## Threonic acid

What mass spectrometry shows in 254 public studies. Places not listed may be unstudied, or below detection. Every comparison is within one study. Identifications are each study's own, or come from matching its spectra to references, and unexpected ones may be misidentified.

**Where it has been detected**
blood plasma (Homo sapiens)	27 studies
blood serum (Mus musculus)	22 studies
blood serum (Homo sapiens)	16 studies
liver (Mus musculus)	15 studies
blood plasma (Mus musculus)	9 studies
urine (Homo sapiens)	8 studies
heart (Mus musculus)	7 studies
feces (Mus musculus)	6 studies
feces (Homo sapiens)	5 studies
gastrocnemius muscle (Mus musculus)	5 studies
lung (Mus musculus)	4 studies
cecal contents (Mus musculus)	4 studies
liver (Rattus norvegicus)	4 studies
cerebrospinal fluid (Homo sapiens)	3 studies
liver (Homo sapiens)	3 studies
red blood cells (Homo sapiens)	3 studies
leaf (Lactuca sativa)	3 studies
kidney (Mus musculus)	3 studies
skeletal muscle (Mus musculus)	3 studies
shoot (Arabidopsis thaliana)	2 studies
leaf (Arabidopsis thaliana)	2 studies
skeletal muscle (Bos taurus)	2 studies
larva (Danio rerio)	2 studies
HEK293T cells (Homo sapiens)	2 studies
saliva (Homo sapiens)	2 studies
embryo (Hordeum vulgare)	2 studies
small intestine contents (Mus musculus)	2 studies
cecum (Mus musculus)	2 studies
hippocampus (Mus musculus)	2 studies
blood plasma (Rattus norvegicus)	2 studies
right ventricle (Rattus norvegicus)	2 studies
cultured cells (Acinetobacter johnsonii)	1 study
cultured cells (Acinetobacter radioresistens)	1 study
edible part (Allium cepa)	1 study
seedling (Arabidopsis thaliana)	1 study
whole plant (Arabidopsis thaliana)	1 study
seedling shoots (Arabidopsis thaliana)	1 study
inflorescence (Arabidopsis thaliana)	1 study
root (Arabidopsis thaliana)	1 study
cultured cells (Auxenochlorella protothecoides)	1 study
edible part (Beta vulgaris)	1 study
plant tissue (Bletilla striata)	1 study
blood serum (Bos indicus)	1 study
blood plasma (Bos taurus)	1 study
uterine fluid (Bos taurus)	1 study
hypocotyl explant (Brassica napus)	1 study
cultured cells (Breviolum minutum)	1 study
plant tissue (Calystegia hederacea)	1 study
duodenum (Canis lupus familiaris)	1 study
ileum (Canis lupus familiaris)	1 study
colon (Canis lupus familiaris)	1 study
rectum (Canis lupus familiaris)	1 study
MDCK cells (Canis lupus familiaris)	1 study
blood plasma (Canis lupus familiaris)	1 study
feces (Canis lupus familiaris)	1 study
edible part (Capsicum annuum)	1 study
cultured cells (Chlamydomonas reinhardtii)	1 study
plant tissue (Clematis chinensis)	1 study
plant tissue (Coffea arabica)	1 study
mother bulb (Corydalis yanhusuo)	1 study
son bulb (Corydalis yanhusuo)	1 study
edible part (Daucus carota)	1 study
whole body (Drosophila melanogaster)	1 study
head (Drosophila melanogaster)	1 study
fruit (Eriobotrya japonica)	1 study
plant tissue (Erythrina variegata)	1 study
cultured cells (Escherichia coli)	1 study
feces (Felis catus)	1 study
edible part (Fragaria x ananassa)	1 study
fruit (Fragaria x ananassa)	1 study
plant tissue (Glycine max)	1 study
cultured cells (Haemophilus influenzae)	1 study
latex (Hevea brasiliensis)	1 study
A549 cells (Homo sapiens)	1 study
A549 cells (Homo sapiens with Rickettsia parkeri)	1 study
tumor-infiltrating myeloid cells (Homo sapiens)	1 study
scalp (Homo sapiens)	1 study
K562 cells (Homo sapiens)	1 study
breast milk (Homo sapiens)	1 study
blood serum (Homo sapiens with Plasmodium falciparum)	1 study
feces (Homo sapiens with microbial community)	1 study
fibroblasts (Homo sapiens)	1 study
jejunum lumen (Homo sapiens)	1 study
HOG cells (Homo sapiens)	1 study
MOLM-13 cells (Homo sapiens)	1 study
neutrophils (Homo sapiens)	1 study
hPSC-derived Schwann cells (Homo sapiens)	1 study
fallopian tube epithelial cells (Homo sapiens)	1 study
ovarian cancer cells (Homo sapiens)	1 study
cerebellum (Homo sapiens)	1 study
inferior temporal gyrus (Homo sapiens)	1 study
colorectal cancer cells (Homo sapiens)	1 study
rectal tumor (Homo sapiens)	1 study
red blood cells (Homo sapiens with Plasmodium falciparum)	1 study
red blood cells (Homo sapiens with Babesia divergens)	1 study
IMR-90 cells (Homo sapiens)	1 study
clear cell renal cell carcinoma (Homo sapiens)	1 study
kidney (Homo sapiens)	1 study
glioma stem cells (Homo sapiens)	1 study
plant tissue (Illicium henryi)	1 study
edible part (Lactuca sativa)	1 study
seed (Lens culinaris)	1 study
edible part (Malus domestica)	1 study
fruit (Malus domestica)	1 study
brain (Mesocricetus auratus)	1 study
juvenile (Metacarcinus magister)	1 study
blood plasma (Mirounga angustirostris)	1 study
gut (Mus musculus)	1 study
T cells (Mus musculus)	1 study
bone marrow (Mus musculus)	1 study
feces (Mus musculus with Bacteroides acidifaciens)	1 study
feces (Mus musculus with Clostridia)	1 study
feces (Mus musculus with Escherichia coli)	1 study
cecal contents (Mus musculus with Clostridioides difficile)	1 study
blood serum (Mus musculus with Pseudomonas aeruginosa)	1 study
blood (Mus musculus)	1 study
C2C12 myoblasts (Mus musculus)	1 study
bone marrow-derived macrophages (Mus musculus)	1 study
cecal contents (Mus musculus with Clostridium sporogenes)	1 study
feces (Mus musculus with Clostridium sporogenes)	1 study
urine (Mus musculus)	1 study
soft tissue sarcoma (Mus musculus)	1 study
cecal contents (Mus musculus with Bacteroides thetaiotaomicron with Clostridium sporogenes with Escherichia coli)	1 study
cecal contents (Mus musculus with Bacteroides thetaiotaomicron with Clostridium sporogenes with Escherichia coli with Clostridioides difficile)	1 study
brain (Mus musculus)	1 study
blood plasma (Mus musculus with Plasmodium chabaudi)	1 study
podocytes (Mus musculus)	1 study
brown adipose tissue (Mus musculus)	1 study
cecum (Mus musculus with Escherichia coli)	1 study
cecum (Mus musculus with microbial community)	1 study
heart ventricle (Mus musculus)	1 study
subcutaneous adipose tissue (Mus musculus)	1 study
spleen B cells (Mus musculus)	1 study
microglia (Mus musculus)	1 study
cecal contents (Mus musculus with Eggerthella lenta)	1 study
large intestine contents (Mus musculus)	1 study
large intestine contents (Mus musculus with Eggerthella lenta)	1 study
small intestine contents (Mus musculus with Eggerthella lenta)	1 study
cortex (Mus musculus)	1 study
dorsal vagal complex (Mus musculus)	1 study
cultured kidney cells (Mus musculus)	1 study
colon contents (Mus musculus)	1 study
small intestine (Mus musculus)	1 study
colon mucosa (Mus musculus)	1 study
spleen (Mus musculus)	1 study
amygdala (Mus musculus)	1 study
feces (Mus musculus with Limosilactobacillus reuteri)	1 study
bronchoalveolar lavage fluid (Mus musculus)	1 study
extensor digitorum longus muscle (Mus musculus)	1 study
soleus muscle (Mus musculus)	1 study
3T3-L1 cells (Mus musculus)	1 study
colon (Mus musculus)	1 study
edible part (Musa acuminata)	1 study
leaf (Nicotiana tabacum)	1 study
leaf (Nicotiana tabacum with Cucumber mosaic virus)	1 study
edible part (Ocimum basilicum)	1 study
leaf (Ocimum basilicum)	1 study
leaf (Oryza sativa)	1 study
caryopsis (Oryza sativa)	1 study
grain (Oryza sativa)	1 study
whole plant (Oryza sativa)	1 study
several tissues (Osmanthus fragrans)	1 study
rumen fluid (Ovis aries)	1 study
leaf (Panicum maximum)	1 study
fruit (Phoenix dactylifera)	1 study
infected red blood cells (Plasmodium falciparum with Homo sapiens)	1 study
plant tissue (Pleuropterus multiflorus)	1 study
leaf (Populus tremula x Populus tremuloides)	1 study
cultured cells (Prochlorococcus marinus)	1 study
fruit (Prunus armeniaca)	1 study
plant tissue (Prunus persica)	1 study
edible part (Prunus persica)	1 study
duodenum (Rattus norvegicus)	1 study
ileum (Rattus norvegicus)	1 study
heart (Rattus norvegicus)	1 study
blood serum (Rattus norvegicus)	1 study
hippocampus (Rattus norvegicus)	1 study
esophageal epithelium (Rattus norvegicus)	1 study
urine (Rattus norvegicus)	1 study
cerebrospinal fluid (Rattus norvegicus)	1 study
right atrium (Rattus norvegicus)	1 study
plant tissue (Rosa multiflora)	1 study
cultured cells (Saccharomyces cerevisiae)	1 study
adult female worms (Schistosoma mansoni)	1 study
ovary (Solanum lycopersicum)	1 study
seed (Solanum lycopersicum with Solanum pimpinellifolium)	1 study
edible part (Solanum lycopersicum)	1 study
fruit (Solanum lycopersicum)	1 study
blood plasma (Sorex araneus)	1 study
edible part (Spinacia oleracea)	1 study
cultured cells (Staphylococcus aureus)	1 study
feces (Sus scrofa)	1 study
feces (Sus scrofa with Escherichia coli)	1 study
cultured cells (Symbiodinium microadriaticum)	1 study
mixed tissues (Syzygium hancei)	1 study
mixed tissues (Taxus wallichiana)	1 study
root (Thesium chinense)	1 study
haustorium (Thesium chinense)	1 study
cultured cells (Toxoplasma gondii)	1 study
seed (Vigna unguiculata)	1 study
wine (Vitis vinifera)	1 study
shoot (Zea mays)	1 study
edible part (Zea mays)	1 study
leaf (Zea mays)	1 study
gut (microbial community with Mus musculus)	1 study
small intestine contents (microbial community with Mus musculus)	1 study
feces (microbial community with Mus musculus)	1 study
feces (microbial community with Canis lupus familiaris)	1 study
feces (microbial community with Homo sapiens)	1 study
seawater (microbial community)	1 study
sea ice (microbial community)	1 study
cultured cells (microbial community)	1 study

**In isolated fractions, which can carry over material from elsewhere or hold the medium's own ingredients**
cultured cells, culture medium (Acinetobacter johnsonii)	1 study
cultured cells, culture medium (Acinetobacter radioresistens)	1 study
egg, polar extract (Apis mellifera)	1 study
leaf, apoplastic fluid (Arabidopsis thaliana)	1 study
cultured cells, culture medium (Eggerthella lenta)	1 study
cultured cells, culture medium (Escherichia coli)	1 study
erythrocyte culture medium, culture medium (Homo sapiens)	1 study
erythrocyte culture medium, culture medium (Homo sapiens with Babesia divergens)	1 study
HL-1 cells, culture medium (Mus musculus)	1 study
brain, tissue homogenate supernatant (Mus musculus with Staphylococcus aureus)	1 study
galea, tissue homogenate supernatant (Mus musculus with Staphylococcus aureus)	1 study
periprosthetic tissue, tissue homogenate supernatant (Mus musculus with Staphylococcus aureus)	1 study

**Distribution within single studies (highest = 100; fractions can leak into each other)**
Canis lupus familiaris: ileum 100, duodenum 46, rectum 24, colon 15

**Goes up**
mouse 3T3-L1 cells | MDI differentiation day 4 vs undifferentiated | 3.8x (n=3)
mouse 3T3-L1 cells | MDI differentiation day 8 vs undifferentiated | 3.3x (n=3)
mouse 3T3-L1 cells | day 7 of differentiation vs day 0, control siRNA | 4.2x (n=3)
blood plasma of fasting northern elephant seals | 60 min vs 0 min of insulin infusion, late fasting | 2.5x (n=4)
human EDTA blood plasma | necrotizing soft-tissue infection vs non-infected controls | 1.8x (n=24)
serum of 15-month-old male mice | 16 h fast vs fed, wild type | 1.7x (n=6)
serum of adult mice | fasted vs fed in TgL mice after tamoxifen | 1.7x (n=4)
blood serum of adults | ankylosing spondylitis vs healthy control | 1.8x (n=67)
serum of patients tested for SARS-CoV-2 | mild COVID-19 vs SARS-CoV-2 negative | quantified only in Mild (n=17)
cecal contents of adult C57BL/6 mice | streptomycin treatment vs untreated | quantified only in Cecum streptomycin (n=4)
cecal contents of C57BL/6 mice | DSS colitis (1.5% DSS for 5 days) vs control | 4.4x (n=5)
luminal contents of the cecum of C57BL/6 mice | amoxicillin vs vehicle | 6.5x (n=6)
cecal contents of BALB/c mice colonized with a 14-member synthetic human gut microbiota vs cecal contents of germ-free BALB/c mice | 14SM colonization vs germ-free, both on fiber-rich diet | 2x (n=4)
colon tissue of TIGAR-floxed mice | intestinal epithelium-specific TIGAR knockout vs wild type, both with DSS | 2.2x (n=3)
luminal contents of the colon of C57BL/6 mice | amoxicillin vs vehicle | 4x (n=5)
cells of Staphylococcus aureus hVISA strain MM66 | VISA mutant 3 vs parent strain MM66 | 2.4x (n=3)
cell-free culture broth of Acinetobacter johnsonii 2P08AA grown in 0.2x M9 medium with 25 µM Fe and ethanol | 0.1% Kleenol 30 vs untreated | 3.1x (n=3)
culture supernatant of Eggerthella lenta in defined EDM1 medium | AB8n2 culture vs uninoculated medium, both with 1 mM acetate at 50 h | 4.7x (n=3)
culture supernatant of Eggerthella lenta in defined EDM1 medium | DSM 2243 culture vs uninoculated medium, both with 10 mM acetate at 50 h | 6.3x (n=3)
culture supernatant of Eggerthella lenta in defined EDM1 medium | AB8n2 culture vs uninoculated medium, both with 10 mM acetate at 50 h | 9.6x (n=3)
culture supernatant of Eggerthella lenta in defined EDM1 medium | Valencia culture vs uninoculated medium, both with 10 mM acetate at 50 h | 9.5x (n=3); this study has 2 more such comparisons
feces of healthy adult domestic shorthair cats | clindamycin with placebo (days 26-28) vs baseline | 2.3x (n=8)
feces of female C57BL/6J mice bearing subcutaneous tumors | high-cellulose purified diet with 8% inulin vs low-fiber purified diet, both with anti-PD-1 | 4.1x (n=6)
whole third instar Duponchelia fovealis caterpillars | surviving consortium-inoculated vs control caterpillars | quantified only in Consortium survivors (n=3)
rosette leaves of 3-week-old Arabidopsis thaliana Col-0 (DR5 line) plants | drought for 12 days vs well-watered, hda6 mutant | 1.7x (n=5)
liver of adult male C57BL/6J mice | CSF1-Fc vs saline, both fed | 3.3x (n=4)
liver of adult male C57BL/6J mice | 24 h fasted vs fed, both saline-treated | 3.1x (n=4)
ovaries of Micro-Tom tomato plants | pollination vs no pollination at 2 days after anthesis, wild type | 1.7x (n=6)
ovaries of Micro-Tom tomato plants | procera mutant vs wild type, 2 days after anthesis, no pollination | 1.7x (n=6)
seeds of cowpea (Vigna unguiculata) | germinated 24 h (30 °C, 6 h light, 110% water) vs soaked 5 h | 8.7x (n=3)
seeds of cowpea (Vigna unguiculata) | 35 °C vs 25 °C germination, both dark and 80% water | 2x (n=3)
seeds of Lens culinaris cv. Anicia | late (24 h) vs early (12 h) imbibition at 25°C | 2.4x (n=3)
seeds of Lens culinaris cv. Anicia | late (24 h) vs early (8 h) imbibition at 30°C | 2.5x (n=3)
shoots of Arabidopsis thaliana accession Col-0 | nitrogen deficiency vs nitrogen sufficient, both well watered | 1.7x (n=6)
shoots of Arabidopsis thaliana accession Col-0 | combined drought and nitrogen deficiency vs well watered nitrogen sufficient | 1.5x (n=8)
shoots of Arabidopsis thaliana accession Bur-0 | nitrogen deficiency vs nitrogen sufficient, both well watered | 1.8x (n=7)
shoots of Arabidopsis thaliana accession Cvi-0 | nitrogen deficiency vs nitrogen sufficient, both well watered | 1.6x (n=7)
son bulbs of field-grown Corydalis yanhusuo | maturity period vs expansion period | 2.2x (n=3)

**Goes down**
mouse 3T3-L1 cells | Idh3b siRNA vs control siRNA, day 7 of differentiation | 3.5x (n=3)
blood plasma of non-obese diabetic (NOD) mice | type 1 diabetes (hyperglycemic) vs non-diabetic | 2.6x (n=30)
blood plasma of adult humans | lung adenocarcinoma vs healthy controls | 1.5x (n=31)
serum of children | Plasmodium falciparum malaria vs before infection | 3.4x (n=99)
serum of children from Burkina Faso | Plasmodium falciparum infection vs non-infected | 2.4x (n=53)
serum of male C57BL/6 STAM-model mice at 7 weeks of age | STZ plus high-fat diet (STAM) vs control at 7 weeks of age | 1.8x (n=5)
mature seeds (caryopses) of rice | cultivar Kasalath (indica) vs cultivar Nipponbare (japonica) | 2.3x (n=4)
cecal content of cefoperazone-treated adult C57BL/6 mice | 30 h after C. difficile challenge vs before challenge | 13x (n=7)
caecal contents of adult male conventional C57BL/6J mice | restraint stress (collected 45 min later) vs naive | 1.7x (n=7)
cecal contents of germ-free BALB/c mice | fiber-rich vs fiber-free diet, both germ-free | 1.8x (n=4)
Saccharomyces cerevisiae cells grown in YPAD medium | rapamycin vs DMSO, wild-type | 1.6x (n=4)
feces of germ-free C57BL/6 mice | Clostridia consortium colonization vs germ-free | 1.9x (n=4)
feces of germ-free C57BL/6 mice | Escherichia coli colonization vs germ-free | 2.2x (n=3)
human HCT-116 colorectal cancer cells, aqueous-phase metabolite extract | anoxia (0.1% O2) vs hypoxia (2% O2) | 2.3x (n=10)
fourth leaves of 8-day-old rice (Oryza sativa Japonica cv. Kitaake) plants | MIPS (RINO1) overexpression vs wild type, 12 h in MS solution without NaCl | 1.7x (n=6)
human A+ erythrocyte cultures (pellets) | Babesia divergens infection vs uninfected | 6x (n=5)
right atrial tissue of ex vivo Langendorff-perfused rat hearts | 25 min ischemia with 30 min reperfusion vs non-ischemic control | 2.2x (n=3)
seeds of cowpea (Vigna unguiculata) | soaked 5 h vs control (unsoaked) seeds | 1.7x (n=3)
splenic B cells isolated from mice | SCAP knockout vs wild type, anti-CD40 24 h | 2.1x (n=4)
urine of boys | obesity vs normal weight | 1.5x (n=15)
uterine fluid of Holstein dairy cows | cows with metritis vs matched cows without metritis, on the day of metritis diagnosis | 1.6x (n=52)

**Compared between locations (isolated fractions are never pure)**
intestinal contents of healthy adult dogs | colon vs ileum | 2.6x lower (n=6)